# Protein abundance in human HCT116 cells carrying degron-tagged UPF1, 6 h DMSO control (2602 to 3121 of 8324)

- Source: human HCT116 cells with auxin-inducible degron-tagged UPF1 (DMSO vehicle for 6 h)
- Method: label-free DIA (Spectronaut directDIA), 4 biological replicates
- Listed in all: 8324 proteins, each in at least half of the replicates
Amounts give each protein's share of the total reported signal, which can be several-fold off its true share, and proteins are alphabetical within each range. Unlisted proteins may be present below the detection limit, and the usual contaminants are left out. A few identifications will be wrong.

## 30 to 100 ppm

| symbol | description |
| --- | --- |
| A0A0B4J2A0 | FGGY_N domain-containing protein |
| A0A2R8YDH4 | Tight junction protein 2 |
| A0A3B3ISV5 | Leucine-rich repeat-containing protein 57 |
| AASDHPPT | L-aminoadipate-semialdehyde dehydrogenase-phosphopantetheinyl transferase |
| ABRAXAS2 | BRISC complex subunit Abraxas 2 |
| ACADS | Short-chain specific acyl-CoA dehydrogenase, mitochondrial |
| ACO1 | Cytoplasmic aconitate hydratase |
| ACOX1 | Peroxisomal acyl-coenzyme A oxidase 1 |
| ACP2 | Lysosomal acid phosphatase |
| ACSL1 | Long-chain-fatty-acid--CoA ligase 1 |
| ACTBL2 | Beta-actin-like protein 2 |
| ACYP1 | Acylphosphatase-1 |
| ADAM15 | Disintegrin and metalloproteinase domain-containing protein 15 |
| ADGRE5 | Adhesion G protein-coupled receptor E5 |
| ADGRL1 | Adhesion G protein-coupled receptor L1 |
| AGO3 | Protein argonaute-3 |
| AGPAT2 | 1-acyl-sn-glycerol-3-phosphate acyltransferase beta |
| AGPAT5 | 1-acyl-sn-glycerol-3-phosphate acyltransferase epsilon |
| AIF1L | Allograft inflammatory factor 1-like |
| ALDH6A1 | Methylmalonate-semialdehyde/malonate-semialdehyde dehydrogenase [acylating], mitochondrial |
| ALDOC | Fructose-bisphosphate aldolase C |
| ALG1 | Chitobiosyldiphosphodolichol beta-mannosyltransferase |
| ALG2 | Alpha-1,3/1,6-mannosyltransferase ALG2 |
| ALG8 | Dolichyl pyrophosphate Glc1Man9GlcNAc2 alpha-1,3-glucosyltransferase |
| AMFR | E3 ubiquitin-protein ligase AMFR |
| AMPD2 | AMP deaminase 2 |
| ANKHD1 | Ankyrin repeat and KH domain-containing protein 1 |
| AP1S3 | AP-1 complex subunit sigma-3 |
| APIP | Methylthioribulose-1-phosphate dehydratase |
| APOD | Apolipoprotein D |
| APOOL | MICOS complex subunit MIC27 |
| ARL1 | ADP-ribosylation factor-like protein 1 |
| ARL6IP4 | ADP-ribosylation factor-like protein 6-interacting protein 4 |
| ARMC1 | Armadillo repeat-containing protein 1 |
| ASH2L | Set1/Ash2 histone methyltransferase complex subunit ASH2 |
| ATAD2 | ATPase family AAA domain-containing protein 2 |
| ATAD3B | ATPase family AAA domain-containing protein 3B |
| ATF7IP | Activating transcription factor 7-interacting protein 1 |
| ATG3 | Ubiquitin-like-conjugating enzyme ATG3 |
| ATOX1 | Copper transport protein ATOX1 |
| ATP13A1 | Endoplasmic reticulum transmembrane helix translocase |
| ATP6AP2 | Renin receptor |
| AUH | Methylglutaconyl-CoA hydratase, mitochondrial |
| AUP1 | Lipid droplet-regulating VLDL assembly factor AUP1 |
| AURKB | Aurora kinase B |
| BABAM2 | BRISC and BRCA1-A complex member 2 |
| BCL9L | B-cell CLL/lymphoma 9-like protein |
| BDH1 | D-beta-hydroxybutyrate dehydrogenase, mitochondrial |
| BNIP1 | Vesicle transport protein SEC20 |
| BPNT1 | 3'(2'),5'-bisphosphate nucleotidase 1 |
| BRD2 | Bromodomain-containing protein 2 |
| BRD4 | Bromodomain-containing protein 4 |
| BUD13 | BUD13 homolog |
| C19orf47 | Uncharacterized protein C19orf47 |
| C1D | Nuclear nucleic acid-binding protein C1D |
| CADM4 | Cell adhesion molecule 4 |
| CASP7 | Caspase-7 |
| CAV2 | Caveolin-2 |
| CAVIN3 | Caveolae-associated protein 3 |
| CBX8 | Chromobox protein homolog 8 |
| CCDC168 | Leucine-rich repeat transmembrane protein CCDC168 |
| CCDC59 | Thyroid transcription factor 1-associated protein 26 |
| CCDC71L | Coiled-coil domain-containing protein 71L |
| CCS | Copper chaperone for superoxide dismutase |
| CD276 | CD276 antigen |
| CD40 | Tumor necrosis factor receptor superfamily member 5 |
| CD46 | Membrane cofactor protein |
| CD55 | Complement decay-accelerating factor |
| CD58 | Lymphocyte function-associated antigen 3 |
| CD81 | CD81 antigen |
| CD99 | CD99 antigen |
| CDC16 | Cell division cycle protein 16 homolog |
| CDC20 | Cell division cycle protein 20 homolog |
| CDC27 | Cell division cycle protein 27 homolog |
| CDCA2 | Cell division cycle-associated protein 2 |
| CDCA3 | Cell division cycle-associated protein 3 |
| CDCA7L | Cell division cycle-associated 7-like protein |
| CDK2AP1 | Cyclin-dependent kinase 2-associated protein 1 |
| CDK4 | Cyclin-dependent kinase 4 |
| CDYL | Chromodomain Y-like protein |
| CFAP20 | Cilia- and flagella-associated protein 20 |
| CGN | Cingulin |
| CHAF1B | Chromatin assembly factor 1 subunit B |
| CHD1 | Chromodomain-helicase-DNA-binding protein 1 |
| CIAO2B | Cytosolic iron-sulfur assembly component 2B |
| CKMT1B |  |
| CLDN4 | Claudin-4 |
| CLMN | Calmin |
| CLPTM1L | Lipid scramblase CLPTM1L |
| CMTM7 | CKLF-like MARVEL transmembrane domain-containing protein 7 |
| CNOT10 | CCR4-NOT transcription complex subunit 10 |
| CNOT2 | CCR4-NOT transcription complex subunit 2 |
| CNOT3 | CCR4-NOT transcription complex subunit 3 |
| COPS6 | COP9 signalosome complex subunit 6 |
| COPS7B | COP9 signalosome complex subunit 7b |
| CPD | Carboxypeptidase D |
| CREB1 | Cyclic AMP-responsive element-binding protein 1 |
| CRIP2 | Cysteine-rich protein 2 |
| CRK | Adapter molecule crk |
| CTCF | Transcriptional repressor CTCF |
| CTDSPL2 | CTD small phosphatase-like protein 2 |
| CWC27 | Spliceosome-associated protein CWC27 homolog |
| CWF19L1 | CWF19-like protein 1 |
| CYP24A1 | 1,25-dihydroxyvitamin D(3) 24-hydroxylase, mitochondrial |
| CZIB | CXXC motif containing zinc binding protein |
| DAG1 | Dystroglycan 1 |
| DBNL | Drebrin-like protein |
| DCTN1 | Dynactin subunit 1 |
| DCUN1D3 | DCN1-like protein 3 |
| DCXR | L-xylulose reductase |
| DDAH2 | Putative hydrolase DDAH2 |
| DDI2 | Protein DDI1 homolog 2 |
| DDX28 | Probable ATP-dependent RNA helicase DDX28 |
| DDX31 | ATP-dependent DNA helicase DDX31 |
| DDX41 | Probable ATP-dependent RNA helicase DDX41 |
| DDX50 | ATP-dependent RNA helicase DDX50 |
| DDX51 | ATP-dependent RNA helicase DDX51 |
| DERA | Deoxyribose-phosphate aldolase |
| DHCR7 | 7-dehydrocholesterol reductase |
| DHX38 | Pre-mRNA-splicing factor ATP-dependent RNA helicase PRP16 |
| DIDO1 | Death-inducer obliterator 1 |
| DLGAP5 | Disks large-associated protein 5 |
| DMAP1 | DNA methyltransferase 1-associated protein 1 |
| DNAAF5 | Dynein axonemal assembly factor 5 |
| DNAJC10 | DnaJ homolog subfamily C member 10 |
| DPF2 | Zinc finger protein ubi-d4 |
| DSC2 | Desmocollin-2 |
| DTD1 | D-aminoacyl-tRNA deacylase 1 |
| ECH1 | Delta(3,5)-Delta(2,4)-dienoyl-CoA isomerase, mitochondrial |
| EED | Polycomb protein EED |
| EEF1A1P11 |  |
| EGFR | Epidermal growth factor receptor |
| EHMT2 | Histone-lysine N-methyltransferase EHMT2 |
| EIF4EBP1 | Eukaryotic translation initiation factor 4E-binding protein 1 |
| ELP1 | Elongator complex protein 1 |
| EMC4 | ER membrane protein complex subunit 4 |
| EMC7 | Endoplasmic reticulum membrane protein complex subunit 7 |
| EML2 | Echinoderm microtubule-associated protein-like 2 |
| ENSA | Alpha-endosulfine |
| ENSG00000288894 |  |
| EPS15L1 | Epidermal growth factor receptor substrate 15-like 1 |
| ERC1 | ELKS/Rab6-interacting/CAST family member 1 |
| EREG | Proepiregulin |
| ERG28 | Ergosterol biosynthetic protein 28 homolog |
| ETNK1 | Ethanolamine kinase 1 |
| EXOSC1 | Exosome complex component CSL4 |
| EXOSC5 | Exosome complex component RRP46 |
| FAM83H | Protein FAM83H |
| FAM98A | Protein FAM98A |
| FANCI | Fanconi anemia group I protein |
| FMC1 | Protein FMC1 homolog |
| FOXRED1 | FAD-dependent oxidoreductase domain-containing protein 1 |
| FUT8 | Alpha-(1,6)-fucosyltransferase |
| FXR2 | RNA-binding protein FXR2 |
| GABARAPL2 | Gamma-aminobutyric acid receptor-associated protein-like 2 |
| GALNT2 | Polypeptide N-acetylgalactosaminyltransferase 2 |
| GAN | Gigaxonin |
| GBA |  |
| GCA | Grancalcin |
| GCDH | Glutaryl-CoA dehydrogenase, mitochondrial |
| GET4 | Golgi to ER traffic protein 4 homolog |
| GINS2 | DNA replication complex GINS protein PSF2 |
| GMPPA | Mannose-1-phosphate guanylyltransferase regulatory subunit alpha |
| GMPR2 | GMP reductase 2 |
| GNAI3 | Guanine nucleotide-binding protein G(i) subunit alpha-3 |
| GNL3L | Guanine nucleotide-binding protein-like 3-like protein |
| GOLGB1 | Golgin subfamily B member 1 |
| GOSR2 | Golgi SNAP receptor complex member 2 |
| GPATCH4 | G patch domain-containing protein 4 |
| GPD1L | Glycerol-3-phosphate dehydrogenase 1-like protein |
| GPHN | Gephyrin |
| GSTZ1 | Maleylacetoacetate isomerase |
| GTF3C3 | General transcription factor 3C polypeptide 3 |
| H0YIV9 | Glutamyl-tRNA(Gln) amidotransferase subunit C, mitochondrial |
| HARS2 | Histidine--tRNA ligase, mitochondrial |
| HAUS6 | HAUS augmin-like complex subunit 6 |
| HDAC7 | Histone deacetylase 7 |
| HIF1AN | Hypoxia-inducible factor 1-alpha inhibitor |
| HIP1R | Huntingtin-interacting protein 1-related protein |
| HMGCL | Hydroxymethylglutaryl-CoA lyase, mitochondrial |
| HRAS | GTPase HRas |
| HSDL1 | Inactive hydroxysteroid dehydrogenase-like protein 1 |
| HSPA13 | Heat shock 70 kDa protein 13 |
| HSPA14 | Heat shock 70 kDa protein 14 |
| HTRA2 | Serine protease HTRA2, mitochondrial |
| IFI30 | Gamma-interferon-inducible lysosomal thiol reductase |
| IFITM3 | Interferon-induced transmembrane protein 3 |
| IKBIP | Inhibitor of nuclear factor kappa-B kinase-interacting protein |
| IMP3 | U3 small nucleolar ribonucleoprotein protein IMP3 |
| INF2 | Inverted formin-2 |
| INTS11 | Integrator complex subunit 11 |
| INTS14 | Integrator complex subunit 14 |
| INTS2 | Integrator complex subunit 2 |
| INTS3 | Integrator complex subunit 3 |
| INTS4 | Integrator complex subunit 4 |
| INTS6 | Integrator complex subunit 6 |
| INTS9 | Integrator complex subunit 9 |
| IPO8 | Importin-8 |
| IRF2BP2 | Interferon regulatory factor 2-binding protein 2 |
| ITCH | E3 ubiquitin-protein ligase Itchy homolog |
| ITGB5 | Integrin beta-5 |
| KAT7 | Histone acetyltransferase KAT7 |
| KCTD5 | BTB/POZ domain-containing protein KCTD5 |
| KDM1A | Lysine-specific histone demethylase 1A |
| KDM2A | Lysine-specific demethylase 2A |
| KHDRBS3 | KH domain-containing, RNA-binding, signal transduction-associated protein 3 |
| KIF22 | Kinesin-like protein KIF22 |
| KIF2C | Kinesin-like protein KIF2C |
| KITLG | Kit ligand |
| KLHDC4 | Kelch domain-containing protein 4 |
| KPNA1 | Importin subunit alpha-5 |
| L2HGDH | L-2-hydroxyglutarate dehydrogenase, mitochondrial |
| LAMTOR4 | Ragulator complex protein LAMTOR4 |
| LANCL2 | LanC-like protein 2 |
| LCLAT1 | Lysocardiolipin acyltransferase 1 |
| LDLR | Low-density lipoprotein receptor |
| LEMD2 | LEM domain-containing protein 2 |
| LIG1 | DNA ligase 1 |
| LIMK2 | LIM domain kinase 2 |
| LSM14B | Protein LSM14 homolog B |
| LSM2 | U6 snRNA-associated Sm-like protein LSm2 |
| LSM5 | U6 snRNA-associated Sm-like protein LSm5 |
| LSS | Lanosterol synthase |
| LTV1 | Protein LTV1 homolog |
| MACF1 |  |
| MAGT1 | Dolichyl-diphosphooligosaccharide--protein glycosyltransferase subunit MAGT1 |
| MAN2A1 | Alpha-mannosidase 2 |
| MAP2K3 | Dual specificity mitogen-activated protein kinase kinase 3 |
| MAP4K4 | Mitogen-activated protein kinase kinase kinase kinase 4 |
| MAP7D1 | MAP7 domain-containing protein 1 |
| MAPT | Microtubule-associated protein tau |
| MARK2 | Serine/threonine-protein kinase MARK2 |
| MAX | Protein max |
| MCCC2 | Methylcrotonoyl-CoA carboxylase beta chain, mitochondrial |
| MCFD2 | Multiple coagulation factor deficiency protein 2 |
| MCL1 | Induced myeloid leukemia cell differentiation protein Mcl-1 |
| MEAF6 | Chromatin modification-related protein MEAF6 |
| MED15 | Mediator of RNA polymerase II transcription subunit 15 |
| MFF | Mitochondrial fission factor |
| MGST3 | Glutathione S-transferase 3, mitochondrial |
| MICOS10 | MICOS complex subunit MIC10 |
| MIEN1 | Migration and invasion enhancer 1 |
| MMGT1 | ER membrane protein complex subunit 5 |
| MMS19 | MMS19 nucleotide excision repair protein homolog |
| MMUT | Methylmalonyl-CoA mutase, mitochondrial |
| MORF4L2 | Mortality factor 4-like protein 2 |
| MPDU1 | Mannose-P-dolichol utilization defect 1 protein |
| MPP7 | MAGUK p55 subfamily member 7 |
| MPRIP | Myosin phosphatase Rho-interacting protein |
| MPZL1 | Myelin protein zero-like protein 1 |
| MRPL2 | Large ribosomal subunit protein uL2m |
| MRPL28 | Large ribosomal subunit protein bL28m |
| MRPL32 | Large ribosomal subunit protein bL32m |
| MRPL42 | Large ribosomal subunit protein mL42 |
| MRPS12 | Small ribosomal subunit protein uS12m |
| MRPS14 | Small ribosomal subunit protein uS14m |
| MT-CYB | Cytochrome b |
| MT-ND5 | NADH-ubiquinone oxidoreductase chain 5 |
| MTFP1 | Mitochondrial fission process protein 1 |
| MTIF2 | Translation initiation factor IF-2, mitochondrial |
| MTOR | Serine/threonine-protein kinase mTOR |
| MVB12A | Multivesicular body subunit 12A |
| MVD | Diphosphomevalonate decarboxylase |
| MYLK | Myosin light chain kinase, smooth muscle |
| MYO1D | Unconventional myosin-Id |
| NAA25 | N-alpha-acetyltransferase 25, NatB auxiliary subunit |
| NAB2 | NGFI-A-binding protein 2 |
| NAPA | Alpha-soluble NSF attachment protein |
| NAPRT | Nicotinate phosphoribosyltransferase |
| NCAPD2 | Condensin complex subunit 1 |
| NCAPG | Condensin complex subunit 3 |
| NCBP2AS2 | Protein NCBP2AS2 |
| NCBP3 | Nuclear cap-binding protein subunit 3 |
| NDUFA6 | NADH dehydrogenase [ubiquinone] 1 alpha subcomplex subunit 6 |
| NDUFAF4 | NADH dehydrogenase [ubiquinone] 1 alpha subcomplex assembly factor 4 |
| NEIL2 | Endonuclease 8-like 2 |
| NELFE | Negative elongation factor E |
| NEMF | Ribosome quality control complex subunit NEMF |
| NFATC3 | Nuclear factor of activated T-cells, cytoplasmic 3 |
| NFS1 | Cysteine desulfurase |
| NFYB | Nuclear transcription factor Y subunit beta |
| NIT2 | Omega-amidase NIT2 |
| NLE1 | Notchless protein homolog 1 |
| NLRP2 | NACHT, LRR and PYD domains-containing protein 2 |
| NME3 | Nucleoside diphosphate kinase 3 |
| NRAS | GTPase NRas |
| NRF1 | Nuclear respiratory factor 1 |
| NTPCR | Cancer-related nucleoside-triphosphatase |
| NUBP1 | Cytosolic Fe-S cluster assembly factor NUBP1 |
| NUDCD3 | NudC domain-containing protein 3 |
| NUDT19 | Acyl-coenzyme A diphosphatase NUDT19 |
| NUDT9 | ADP-ribose pyrophosphatase, mitochondrial |
| NUP58 | Nucleoporin p58/p45 |
| ORC2 | Origin recognition complex subunit 2 |
| ORC3 | Origin recognition complex subunit 3 |
| ORC4 | Origin recognition complex subunit 4 |
| OVCA2 | Esterase OVCA2 |
| P3H1 | Prolyl 3-hydroxylase 1 |
| PABIR2 | PABIR family member 2 |
| PAK4 | Serine/threonine-protein kinase PAK 4 |
| PALM | Paralemmin-1 |
| PALS2 | Protein PALS2 |
| PAPOLA | Poly(A) polymerase alpha |
| PAPSS2 | Bifunctional 3'-phosphoadenosine 5'-phosphosulfate synthase 2 |
| PBRM1 | Protein polybromo-1 |
| PDXK | Pyridoxal kinase |
| PEF1 | Peflin |
| PELO | Protein pelota homolog |
| PGM3 | Phosphoacetylglucosamine mutase |
| PHF23 | PHD finger protein 23 |
| PHF6 | PHD finger protein 6 |
| PHIP | PH-interacting protein |
| PHYHIP | Phytanoyl-CoA hydroxylase-interacting protein |
| PI4K2A | Phosphatidylinositol 4-kinase type 2-alpha |
| PIGT | GPI-anchor transamidase component PIGT |
| PIH1D1 | PIH1 domain-containing protein 1 |
| PIK3CG | Phosphatidylinositol 4,5-bisphosphate 3-kinase catalytic subunit gamma isoform |
| PINX1 | PIN2/TERF1-interacting telomerase inhibitor 1 |
| PIP4K2B | Phosphatidylinositol 5-phosphate 4-kinase type-2 beta |
| PITPNA | Phosphatidylinositol transfer protein alpha isoform |
| PKN1 | Serine/threonine-protein kinase N1 |
| PLD3 | 5'-3' exonuclease PLD3 |
| PLK1 | Serine/threonine-protein kinase PLK1 |
| PNPLA6 | Patatin-like phospholipase domain-containing protein 6 |
| POFUT1 | GDP-fucose protein O-fucosyltransferase 1 |
| POLR2G | DNA-directed RNA polymerase II subunit RPB7 |
| POLR2I | DNA-directed RNA polymerase II subunit RPB9 |
| POLR3F | DNA-directed RNA polymerase III subunit RPC6 |
| POP4 | Ribonuclease P protein subunit p29 |
| PPIAP29 |  |
| PPP1R13L | RelA-associated inhibitor |
| PPP1R14B | Protein phosphatase 1 regulatory subunit 14B |
| PPP1R2 | Protein phosphatase inhibitor 2 |
| PPP1R9A | Neurabin-1 |
| PPP2R5C | Serine/threonine-protein phosphatase 2A 56 kDa regulatory subunit gamma isoform |
| PPP2R5D | Serine/threonine-protein phosphatase 2A 56 kDa regulatory subunit delta isoform |
| PPP4C | Serine/threonine-protein phosphatase 4 catalytic subunit |
| PPP4R2 | Serine/threonine-protein phosphatase 4 regulatory subunit 2 |
| PPP4R3A | Serine/threonine-protein phosphatase 4 regulatory subunit 3A |
| PPP6R1 | Serine/threonine-protein phosphatase 6 regulatory subunit 1 |
| PPWD1 | Peptidylprolyl isomerase domain and WD repeat-containing protein 1 |
| PRIMPOL | DNA-directed primase/polymerase protein |
| PRKAA1 | 5'-AMP-activated protein kinase catalytic subunit alpha-1 |
| PRORP | Mitochondrial ribonuclease P catalytic subunit |
| PRPS1 | Ribose-phosphate pyrophosphokinase 1 |
| PRPSAP1 | Phosphoribosyl pyrophosphate synthase-associated protein 1 |
| PRPSAP2 | Phosphoribosyl pyrophosphate synthase-associated protein 2 |
| PSME4 | Proteasome activator complex subunit 4 |
| PSPH | Phosphoserine phosphatase |
| PTBP3 | Polypyrimidine tract-binding protein 3 |
| PTDSS2 | Phosphatidylserine synthase 2 |
| PTGES | Prostaglandin E synthase |
| PTPN6 | Tyrosine-protein phosphatase non-receptor type 6 |
| PTRHD1 | Putative peptidyl-tRNA hydrolase PTRHD1 |
| PUS1 | Pseudouridylate synthase 1 homolog |
| QDPR | Dihydropteridine reductase |
| QPCTL | Glutaminyl-peptide cyclotransferase-like protein |
| QRSL1 | Glutamyl-tRNA(Gln) amidotransferase subunit A, mitochondrial |
| QSOX2 | Sulfhydryl oxidase 2 |
| QTRT1 | Queuine tRNA-ribosyltransferase catalytic subunit 1 |
| RAB25 | Ras-related protein Rab-25 |
| RABGGTB | Geranylgeranyl transferase type-2 subunit beta |
| RABL6 | Rab-like protein 6 |
| RB1 | Retinoblastoma-associated protein |
| RBBP6 | E3 ubiquitin-protein ligase RBBP6 |
| RBFOX2 | RNA binding protein fox-1 homolog 2 |
| RBM33 | RNA-binding protein 33 |
| RBM42 | RNA-binding protein 42 |
| RBM7 | RNA-binding protein 7 |
| RBX1 | E3 ubiquitin-protein ligase RBX1 |
| REPS1 | RalBP1-associated Eps domain-containing protein 1 |
| RETSAT | All-trans-retinol 13,14-reductase |
| RHOC | Rho-related GTP-binding protein RhoC |
| RHOT1 | Mitochondrial Rho GTPase 1 |
| RHOT2 | Mitochondrial Rho GTPase 2 |
| RIDA | 2-iminobutanoate/2-iminopropanoate deaminase |
| RIF1 | Telomere-associated protein RIF1 |
| RING1 | E3 ubiquitin-protein ligase RING1 |
| RIOK1 | Serine/threonine-protein kinase RIO1 |
| RIOX2 | Ribosomal oxygenase 2 |
| RNASET2 | Ribonuclease T2 |
| RNF2 | E3 ubiquitin-protein ligase RING2 |
| RNGTT | mRNA-capping enzyme |
| RPP25L | Ribonuclease P protein subunit p25-like protein |
| RPP38 | Ribonuclease P protein subunit p38 |
| RPRD2 | Regulation of nuclear pre-mRNA domain-containing protein 2 |
| RPS6KB1 | Ribosomal protein S6 kinase beta-1 |
| RPTOR | Regulatory-associated protein of mTOR |
| RRAS | Ras-related protein R-Ras |
| RRAS2 | Ras-related protein R-Ras2 |
| RRP36 | Ribosomal RNA processing protein 36 homolog |
| S100A2 | Protein S100-A2 |
| SBDS | Ribosome maturation protein SBDS |
| SCAMP1 | Secretory carrier-associated membrane protein 1 |
| SCG2 | Secretogranin-2 |
| SCO2 | Protein SCO2 homolog, mitochondrial |
| SCYL1 | N-terminal kinase-like protein |
| SDC1 | Syndecan-1 |
| SDF4 | 45 kDa calcium-binding protein |
| SEC16A | Protein transport protein Sec16A |
| SEC24D | Protein transport protein Sec24D |
| SELENOI | Ethanolaminephosphotransferase 1 |
| SENP3-EIF4A1 |  |
| SERPINB8 | Serpin B8 |
| SFT2D2 | Vesicle transport protein SFT2B |
| SFXN3 | Sideroflexin-3 |
| SGPP1 | Sphingosine-1-phosphate phosphatase 1 |
| SH3BGRL | Adapter SH3BGRL |
| SH3BP4 | SH3 domain-binding protein 4 |
| SIGMAR1 | Sigma non-opioid intracellular receptor 1 |
| SLC12A2 | Solute carrier family 12 member 2 |
| SLC27A2 | Long-chain fatty acid transport protein 2 |
| SLC27A4 | Long-chain fatty acid transport protein 4 |
| SLC30A1 | Proton-coupled zinc antiporter SLC30A1 |
| SLC35A2 | UDP-galactose translocator |
| SLC44A1 | Choline transporter-like protein 1 |
| SLC4A1AP | Kanadaptin |
| SLC9A3R2 |  |
| SLX9 | Ribosome biogenesis protein SLX9 homolog |
| SMARCAD1 | SWI/SNF-related matrix-associated actin-dependent regulator of chromatin subfamily A containing DEAD/H box 1 |
| SMC2 | Structural maintenance of chromosomes protein 2 |
| SMPDL3B | Acid sphingomyelinase-like phosphodiesterase 3b |
| SMTN | Smoothelin |
| SMURF2 | E3 ubiquitin-protein ligase SMURF2 |
| SNAPIN | SNARE-associated protein Snapin |
| SNCG | Gamma-synuclein |
| SNRNP27 | U4/U6.U5 small nuclear ribonucleoprotein 27 kDa protein |
| SNX27 | Sorting nexin-27 |
| SNX9 | Sorting nexin-9 |
| SPAG7 | Sperm-associated antigen 7 |
| SPAG9 | C-Jun-amino-terminal kinase-interacting protein 4 |
| SPATA5 |  |
| SPRY4 | Protein sprouty homolog 4 |
| SQOR | Sulfide:quinone oxidoreductase, mitochondrial |
| SRA1 | Steroid receptor RNA activator 1 |
| SRPK2 | SRSF protein kinase 2 |
| SRXN1 | Sulfiredoxin-1 |
| SSU72 | RNA polymerase II subunit A C-terminal domain phosphatase SSU72 |
| STAG2 | Cohesin subunit SA-2 |
| STAMBP | STAM-binding protein |
| STAT1 | Signal transducer and activator of transcription 1-alpha/beta |
| STX3 | Syntaxin-3 |
| STX6 | Syntaxin-6 |
| SUGP1 | SURP and G-patch domain-containing protein 1 |
| SULT1A1 | Sulfotransferase 1A1 |
| SUN1 | SUN domain-containing protein 1 |
| SUPT4H1 | Transcription elongation factor SPT4 |
| SURF1 | Surfeit locus protein 1 |
| SUZ12 | Polycomb protein SUZ12 |
| SYF2 | Pre-mRNA-splicing factor SYF2 |
| TACC1 | Transforming acidic coiled-coil-containing protein 1 |
| TAP1 | Antigen peptide transporter 1 |
| TBC1D4 | TBC1 domain family member 4 |
| TBCD | Tubulin-specific chaperone D |
| TERF2 | Telomeric repeat-binding factor 2 |
| TFCP2 | Alpha-globin transcription factor CP2 |
| TFIP11 | Tuftelin-interacting protein 11 |
| THG1L | Probable tRNA(His) guanylyltransferase |
| THOC1 | THO complex subunit 1 |
| THUMPD3 | tRNA (guanine(6)-N(2))-methyltransferase THUMP3 |
| TIGAR | Fructose-2,6-bisphosphatase TIGAR |
| TIMM10 | Mitochondrial import inner membrane translocase subunit Tim10 |
| TMA16 | Translation machinery-associated protein 16 |
| TMED4 | Transmembrane emp24 domain-containing protein 4 |
| TMEM161A | Transmembrane protein 161A |
| TMEM201 | Transmembrane protein 201 |
| TMEM205 | Transmembrane protein 205 |
| TMEM209 | Transmembrane protein 209 |
| TMEM214 | Transmembrane protein 214 |
| TMEM41B | Transmembrane protein 41B |
| TPD52L1 | Tumor protein D53 |
| TRIAP1 | TP53-regulated inhibitor of apoptosis 1 |
| TRIM27 | Zinc finger protein RFP |
| TRIM33 | E3 ubiquitin-protein ligase TRIM33 |
| TSC22D1 | TSC22 domain family protein 1 |
| TSG101 | Tumor susceptibility gene 101 protein |
| TSPO | Translocator protein |
| TSSC4 | U5 small nuclear ribonucleoprotein TSSC4 |
| TST | Thiosulfate sulfurtransferase |
| TUBAL3 | Tubulin alpha chain-like 3 |
| TVP23C | Golgi apparatus membrane protein TVP23 homolog C |
| TWF2 | Twinfilin-2 |
| TXLNA | Alpha-taxilin |
| TXN2 | Thioredoxin, mitochondrial |
| UAP1 | UDP-N-acetylhexosamine pyrophosphorylase |
| UBE2A | Ubiquitin-conjugating enzyme E2 A |
| UBE2E1 | Ubiquitin-conjugating enzyme E2 E1 |
| UBE3A | Ubiquitin-protein ligase E3A |
| UBL5 | Ubiquitin-like protein 5 |
| UBQLN4 | Ubiquilin-4 |
| UBXN7 | UBX domain-containing protein 7 |
| UCK1 | Uridine-cytidine kinase 1 |
| UCK2 | Uridine-cytidine kinase 2 |
| UGT8 | 2-hydroxyacylsphingosine 1-beta-galactosyltransferase |
| UNC93B1 | Protein unc-93 homolog B1 |
| UROD | Uroporphyrinogen decarboxylase |
| USP15 | Ubiquitin carboxyl-terminal hydrolase 15 |
| USP3 | Ubiquitin carboxyl-terminal hydrolase 3 |
| USP36 | Ubiquitin carboxyl-terminal hydrolase 36 |
| USP8 | Ubiquitin carboxyl-terminal hydrolase 8 |
| USP9X | Ubiquitin carboxyl-terminal hydrolase 9X |
| UTP11 | Probable U3 small nucleolar RNA-associated protein 11 |
| VAMP8 | Vesicle-associated membrane protein 8 |
| VPS4B | Vacuolar protein sorting-associated protein 4B |
| VRK2 | Serine/threonine-protein kinase VRK2 |
| WBP4 | WW domain-binding protein 4 |
| WDR61 |  |
| WDR82 | WD repeat-containing protein 82 |
| WFS1 | Wolframin |
| WRAP53 | Telomerase Cajal body protein 1 |
| WRN | Bifunctional 3'-5' exonuclease/ATP-dependent helicase WRN |
| YIF1B | Protein YIF1B |
| YIPF3 | Protein YIPF3 |
| ZC3H13 | Zinc finger CCCH domain-containing protein 13 |
| ZNF384 | Zinc finger protein 384 |
| ZNF579 | Zinc finger protein 579 |
| ZNF622 | Cytoplasmic 60S subunit biogenesis factor ZNF622 |
| ZNF706 | Zinc finger protein 706 |
| ZPR1 | Zinc finger protein ZPR1 |
| ZW10 | Centromere/kinetochore protein zw10 homolog |